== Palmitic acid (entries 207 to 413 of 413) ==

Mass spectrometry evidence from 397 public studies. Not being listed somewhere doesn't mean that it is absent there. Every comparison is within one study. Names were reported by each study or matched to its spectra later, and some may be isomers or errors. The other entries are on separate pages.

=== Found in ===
* bone marrow (Mus musculus) [1 study]
* heart left ventricle (Mus musculus) [1 study]
* cecal contents (Mus musculus with Clostridioides difficile) [1 study]
* soleus muscle (Mus musculus) [1 study]
* blood serum (Mus musculus with Pseudomonas aeruginosa) [1 study]
* kidney cortex (Mus musculus) [1 study]
* CD8+ T cells (Mus musculus) [1 study]
* small intestine contents (Mus musculus) [1 study]
* soft tissue sarcoma (Mus musculus) [1 study]
* cecal contents (Mus musculus with Bacteroides thetaiotaomicron with Clostridium sporogenes with Escherichia coli) [1 study]
* cecal contents (Mus musculus with Bacteroides thetaiotaomicron with Clostridium sporogenes with Escherichia coli with Clostridioides difficile) [1 study]
* cecal contents (Mus musculus with Bacteroides thetaiotaomicron with Collinsella aerofaciens with Eubacterium rectale with Parabacteroides distasonis with Edwardsiella tarda) [1 study]
* cecal contents (Mus musculus with Bacteroides thetaiotaomicron with Collinsella aerofaciens with Eubacterium rectale with Parabacteroides distasonis with Edwardsiella tarda with Clostridium sporogenes) [1 study]
* cecal contents (Mus musculus with Bacteroides thetaiotaomicron) [1 study]
* feces (Mus musculus with Bacteroides thetaiotaomicron with Collinsella aerofaciens with Eubacterium rectale with Parabacteroides distasonis with Edwardsiella tarda) [1 study]
* feces (Mus musculus with Bacteroides thetaiotaomicron with Collinsella aerofaciens with Eubacterium rectale with Parabacteroides distasonis with Edwardsiella tarda with Clostridium sporogenes) [1 study]
* feces (Mus musculus with Bacteroides thetaiotaomicron) [1 study]
* blood serum (Mus musculus with Bacteroides thetaiotaomicron with Collinsella aerofaciens with Eubacterium rectale with Parabacteroides distasonis with Edwardsiella tarda) [1 study]
* blood serum (Mus musculus with Bacteroides thetaiotaomicron with Collinsella aerofaciens with Eubacterium rectale with Parabacteroides distasonis with Edwardsiella tarda with Clostridium sporogenes) [1 study]
* blood serum (Mus musculus with Bacteroides thetaiotaomicron) [1 study]
* blood serum (Mus musculus with Clostridium sporogenes) [1 study]
* urine (Mus musculus with Bacteroides thetaiotaomicron) [1 study]
* urine (Mus musculus with Clostridium sporogenes) [1 study]
* cecal contents (Mus musculus with Citrobacter portucalensis) [1 study]
* feces (Mus musculus with Anaerostipes sp.) [1 study]
* feces (Mus musculus with Citrobacter portucalensis) [1 study]
* blood serum (Mus musculus with Citrobacter portucalensis) [1 study]
* blood plasma (Mus musculus with Plasmodium chabaudi) [1 study]
* hypothalamus (Mus musculus) [1 study]
* medulla (Mus musculus) [1 study]
* midbrain (Mus musculus) [1 study]
* olfactory bulb (Mus musculus) [1 study]
* pons (Mus musculus) [1 study]
* thalamus (Mus musculus) [1 study]
* basal ganglia (Mus musculus) [1 study]
* duodenum (Mus musculus) [1 study]
* skeletal muscle (tibialis anterior) (Mus musculus) [1 study]
* skeletal muscle (upper arm) (Mus musculus) [1 study]
* 4T1 cells (Mus musculus) [1 study]
* cecum (Mus musculus with Escherichia coli) [1 study]
* Fh1fl/fl cells (Mus musculus) [1 study]
* Fh1-/- cells (Mus musculus) [1 study]
* heart ventricle (Mus musculus) [1 study]
* subcutaneous adipose tissue (Mus musculus) [1 study]
* alveolar macrophages (Mus musculus) [1 study]
* hypothalamus neurons (Mus musculus) [1 study]
* blood CD8+ T cells (Mus musculus) [1 study]
* spleen and lymph node CD8+ T cells (Mus musculus) [1 study]
* dorsal vagal complex (Mus musculus) [1 study]
* peripheral blood mononuclear cells (Mus musculus) [1 study]
* spleen macrophages (Mus musculus) [1 study]
* liver macrophages (Mus musculus) [1 study]
* cultured kidney cells (Mus musculus) [1 study]
* retina (Mus musculus) [1 study]
* HY19636 cells (Mus musculus) [1 study]
* MEL cells (Mus musculus) [1 study]
* brainstem (Mus musculus) [1 study]
* small intestine (Mus musculus) [1 study]
* embryonic liver (Mus musculus) [1 study]
* embryonic cerebrospinal fluid (Mus musculus) [1 study]
* frontal cortex (Mus musculus) [1 study]
* colon mucosa (Mus musculus) [1 study]
* extraocular muscle (Mus musculus) [1 study]
* CAR-T cells (Mus musculus) [1 study]
* CD8 CAR-T cells (Mus musculus) [1 study]
* stomach contents (Mus musculus) [1 study]
* proximal small intestine contents (Mus musculus) [1 study]
* mid small intestine contents (Mus musculus) [1 study]
* distal small intestine contents (Mus musculus) [1 study]
* cecal contents (Mus musculus with Tritrichomonas musculis) [1 study]
* cecum (Mus musculus with Tritrichomonas musculis) [1 study]
* blood serum (Mus musculus with Tritrichomonas musculis) [1 study]
* MC38 tumor (Mus musculus) [1 study]
* bone marrow-derived macrophages (Mus musculus with Escherichia coli) [1 study]
* MPNST cell lines (Mus musculus) [1 study]
* natural killer cells (Mus musculus) [1 study]
* astrocytes (Mus musculus) [1 study]
* T cells (Mus musculus) [1 study]
* leaf (Ocimum basilicum) [1 study]
* leaf (Oryza sativa) [1 study]
* caryopsis (Oryza sativa) [1 study]
* grain (Oryza sativa) [1 study]
* whole plant (Oryza sativa) [1 study]
* leaf (Panicum maximum) [1 study]
* fruit (Phoenix dactylifera) [1 study]
* leaf (Populus tremula x Populus tremuloides) [1 study]
* fruit (Prunus armeniaca) [1 study]
* acorn (Quercus ilex) [1 study]
* leaf (Quercus ilex) [1 study]
* root (Quercus ilex) [1 study]
* brain (Rattus norvegicus) [1 study]
* amniotic fluid (Rattus norvegicus) [1 study]
* retina (Rattus norvegicus) [1 study]
* blood serum (Rattus norvegicus) [1 study]
* H9c2 cells (Rattus norvegicus) [1 study]
* esophageal epithelium (Rattus norvegicus) [1 study]
* cerebral cortex (Rattus norvegicus) [1 study]
* cultured cells (Salmonella enterica) [1 study]
* cultured cells (Salmonella enterica subsp. enterica serovar Typhimurium) [1 study]
* ovary (Solanum lycopersicum) [1 study]
* seed (Solanum lycopersicum with Solanum pimpinellifolium) [1 study]
* fruit (Solanum lycopersicum) [1 study]
* cultured cells (Staphylococcus aureus) [1 study]
* cultured cells (Streptococcus gordonii) [1 study]
* cultured cells (Streptococcus mutans) [1 study]
* cultured cells (Streptococcus oralis) [1 study]
* feces (Sus scrofa) [1 study]
* feces (Sus scrofa with Escherichia coli) [1 study]
* liver (Sus scrofa) [1 study]
* cultured cells (Symbiodinium microadriaticum) [1 study]
* blood plasma (Tamiasciurus hudsonicus) [1 study]
* root (Thesium chinense) [1 study]
* haustorium (Thesium chinense) [1 study]
* cultured cells (Toxoplasma gondii) [1 study]
* tachyzoites (Toxoplasma gondii) [1 study]
* wine (Vitis vinifera) [1 study]
* tadpole (Xenopus tropicalis) [1 study]
* tail (Xenopus tropicalis) [1 study]
* anther (Zea mays) [1 study]
* leaf (Zea mays) [1 study]
* kernel (Zea mays) [1 study]
* feces (microbial community with Canis lupus familiaris) [1 study]
* feces (microbial community with Mus musculus) [1 study]
* stool culture (microbial community) [1 study]

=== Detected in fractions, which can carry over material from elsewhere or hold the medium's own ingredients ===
* skeletal muscle, mitochondrial matrix (Mus musculus) [2 studies]
* skeletal muscle, extramitochondrial buffer (Mus musculus) [2 studies]
* cultured cells, culture medium (Acinetobacter johnsonii) [1 study]
* cultured cells, culture medium (Acinetobacter radioresistens) [1 study]
* egg, lipid extract (Apis mellifera) [1 study]
* cultured cells, culture medium (Escherichia coli) [1 study]
* BeWo cells, culture medium (Homo sapiens) [1 study]
* BT-474 cells, culture medium (Homo sapiens) [1 study]
* CAR-T cells, culture medium (Homo sapiens) [1 study]
* erythrocyte culture medium, culture medium (Homo sapiens) [1 study]
* erythrocyte culture medium, culture medium (Homo sapiens with Babesia divergens) [1 study]
* skeletal muscle, mitochondria (Mus musculus) [1 study]
* C2C12 myotubes, culture medium (Mus musculus) [1 study]
* spinal cord, myelin (Mus musculus) [1 study]
* HL-1 cells, culture medium (Mus musculus) [1 study]
* endothelial cells, extracellular vesicles (Mus musculus) [1 study]
* feces, extracellular vesicles (microbial community with Homo sapiens) [1 study]
* reactor water, culture medium (microbial community) [1 study]

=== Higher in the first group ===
* ketamine anesthesia vs cervical dislocation — serum of adult male C57BL/6J mice — 1.9-fold (n=7)
* immediately after race walking vs before exercise — serum of male student race walkers — 2-fold (n=19)
* immediately after race walk vs before race walk — serum of male student race-walking athletes — 2.5-fold (n=19)
* LPS priming and ATP stimulation vs untreated — bone marrow-derived macrophages from mice, cultured with L929-conditioned medium — 2.7-fold (n=4)
* 20 µM rotenone vs untreated (24 h) — human BT-474 breast cancer cells — 1.9-fold (n=3)
* 5 µM Fasnall vs vehicle — human BT-474 breast cancer cells — 1.7-fold (n=3)
* 10 µM Fasnall vs vehicle — human BT-474 breast cancer cells — 1.8-fold (n=3)
* 20 µM Fasnall vs vehicle — human BT-474 breast cancer cells — 2.6-fold (n=3)
* 40 µM Fasnall vs vehicle — human BT-474 breast cancer cells — 4.4-fold (n=3)
* 40 uM Fasnall vs untreated — human BT-474 breast cancer cells (intracellular metabolites) — 4.2-fold (n=3)
* 30 h after C. difficile challenge vs before challenge — cecal content of cefoperazone-treated adult C57BL/6 mice — 1.7-fold (n=7)
* MMV688796 (0.5 µM, 5 h) vs DMSO — cultured bloodstream-form Trypanosoma brucei brucei strain 427 cells — 2.4-fold (n=3)
* MMV688797 (0.5 µM, 5 h) vs DMSO — cultured bloodstream-form Trypanosoma brucei brucei strain 427 cells — 1.8-fold (n=4)
* MMV689029 (0.5 µM, 5 h) vs DMSO — cultured bloodstream-form Trypanosoma brucei brucei strain 427 cells — 1.7-fold (n=4)
* MIPS15 (1 µM, 5 h) vs DMSO — cultured bloodstream-form Trypanosoma brucei brucei strain 427 cells — 1.6-fold (n=4)
* clindamycin with placebo (end of 21-day treatment) vs baseline — feces of healthy adult domestic shorthair research cats — 3.1-fold (n=4)
* Citrobacter portucalensis mono-colonization vs germ-free — feces of adult male Swiss Webster mice — 6.3-fold (n=8)
* RSL3 (0.5 µM, 3 h) vs untreated — H9c2 rat cardioblast cells — 2.2-fold (n=5)
* continuous isoflurane anesthesia vs cervical dislocation — heart of adult male C57BL/6J mice — 1.5-fold (n=8)
* continuous isoflurane anesthesia vs cervical dislocation — liver of adult male C57BL/6J mice — 2.7-fold (n=8)
* ketamine anesthesia vs cervical dislocation — liver of adult male C57BL/6J mice — 2.9-fold (n=8)
* pentobarbital anesthesia vs cervical dislocation — liver of adult male C57BL/6J mice — 2-fold (n=8)
* high cholesterol/high fat diet vs normal diet, both wild type — thioglycollate-elicited peritoneal macrophages of male mice — 1.8-fold (n=9)
* high cholesterol/high fat diet vs normal diet, both Ldlr knockout — thioglycollate-elicited peritoneal macrophages of male mice — 1.8-fold (n=9)
* 9 Gy irradiation vs not irradiated, after saline infusion — red blood cells of mice — 1.6-fold (n=4)
* rotenone and malonate added to 9 uM palmitate vs 9 uM palmitate alone, both at 20 min — extramitochondrial buffer of isolated skeletal muscle mitochondria from C57BL/6J mice — 3.2-fold (n=5)
* ketamine anesthesia vs cervical dislocation — gastrocnemius skeletal muscle of adult male C57BL/6J mice — 1.5-fold (n=8)
* conventional microbiota vs germ-free — urine of adult male Swiss Webster mice — 1.6-fold (n=3)

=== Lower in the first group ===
* enr1 mutant vs wild type — anthers of maize inbred line Zheng58 at pollen maturity, total fatty acid extract — 6.6-fold (n=3)
* 270 min into clamp vs baseline, in controls — EDTA blood samples from adolescents — 5.1-fold (n=6)
* 270 min into clamp vs baseline, in PCOS — EDTA blood samples from adolescents — 3.5-fold (n=18)
* 120 min after oral glucose load vs fasting, in PCOS — EDTA blood samples from adolescents — 2.9-fold (n=13)
* 30 min vs 0 min of insulin infusion, early fasting — blood plasma of fasting northern elephant seals — 1.8-fold (n=5)
* 60 min vs 0 min of insulin infusion, late fasting — blood plasma of fasting northern elephant seals — 2-fold (n=4)
* 60 min after insulin vs before insulin — plasma of northern elephant seal pups fasting 1-2 weeks after weaning — 4.1-fold (n=4)
* low-dose glucagon infusion 4 h vs before infusion — blood plasma of healthy adults with overweight or obesity — 1.7-fold (n=11)
* high-dose glucagon infusion 4 h vs before infusion — blood plasma of healthy adults with overweight or obesity — 2.1-fold (n=10)
* Dp16 vs wild type, males — plasma of adult male mice — 1.8-fold (n=5)
* conventional microbiota vs germ-free — cecal contents of adult male Swiss Webster mice — 2.8-fold (n=3)
* LPM virulence-inducing medium (20 h) vs LB rich medium — Salmonella Typhimurium ATCC 14028 cells grown in Luria-Bertani medium — 3.5-fold (n=3)
* LPM 20 h vs LPM 4 h — Salmonella Typhimurium ATCC 14028 cells grown in Luria-Bertani medium — 2.1-fold (n=3)
* concanamycin A vs DMSO, wild-type — Saccharomyces cerevisiae cells grown in SD medium with leucine — 2.8-fold (n=3)
* mid-June vs mid-May collection — eggs laid by honey bee queens in field colonies of apiary 2 — 8.1-fold (n=9)
* pentobarbital anesthesia vs cervical dislocation — epididymal white adipose tissue of adult male C57BL/6J mice — 2-fold (n=8)
* day 6 vs day -1 in sham-dosed controls — feces of weaned piglets — 6.9-fold (n=4)
* six-member bacterial community vs germ-free — feces of adult male Swiss Webster mice — 2.6-fold (n=3)
* specific-pathogen-free microbiota vs germ-free — feces of adult C57BL/6 mice — 2.1-fold (n=6)
* CHCHD10 S59L/+ knock-in vs wild type — heart of symptomatic mice — 1.8-fold (n=12)
* allogeneic bone marrow transplant vs naive — intestine of adult mice — 1.9-fold (n=4)
* GBA1 knockout vs wild type — human iPSC-derived microglia-like cells (iMG) — 1.8-fold (n=3)
* 100 nM vs 2000 nM folic acid for 6 days, both with vehicle — human K562 cells — 2.3-fold (n=4)
* surviving Bov 3-inoculated vs control caterpillars — whole third instar Duponchelia fovealis caterpillars — quantified only in control (n=5)
* surviving consortium-inoculated vs control caterpillars — whole third instar Duponchelia fovealis caterpillars — quantified only in control (n=3)
* CDAHFD for 1 week vs standard chow diet — liver of adult male C57BL/6J mice — 2.1-fold (n=6)
* CDAHFD for 4 weeks vs standard chow diet — liver of adult male C57BL/6J mice — 2.2-fold (n=6)
* CDAHFD for 8 weeks vs standard chow diet — liver of adult male C57BL/6J mice — 2.5-fold (n=6)
* CDAHFD for 12 weeks vs standard chow diet — liver of adult male C57BL/6J mice — 2.1-fold (n=6)
* AICAR (500 nM) vs vehicle, both in 2000 nM folic acid — mouse erythroleukemia (MEL) cells — 1.7-fold (n=3)
* 100 nM vs 2000 nM folic acid, both with vehicle — mouse erythroleukemia (MEL) cells — 2-fold (n=4)
* idiopathic pulmonary arterial hypertension vs control — primary human pulmonary artery smooth muscle cells grown in culture — 3.1-fold (n=5)
* monocrotaline with vehicle vs control — right ventricular free wall of adult male rats — 1.6-fold (n=10)
* BCS with CuCl2 rescue vs BCS alone — human SEM leukemia cells — 1.5-fold (n=3)
* 20 min vs 0 min incubation with 9.6 uM palmitic acid — extramitochondrial buffer of isolated skeletal muscle mitochondria from adult male mice — 2.6-fold (n=6)
* 20 min vs 0 min incubation with 9.6 uM palmitoyl carnitine — extramitochondrial buffer of isolated skeletal muscle mitochondria from adult male mice — 3.3-fold (n=6)

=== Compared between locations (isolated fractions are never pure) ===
* root vs leaf — Quercus ilex — 1.5-fold higher (n=3)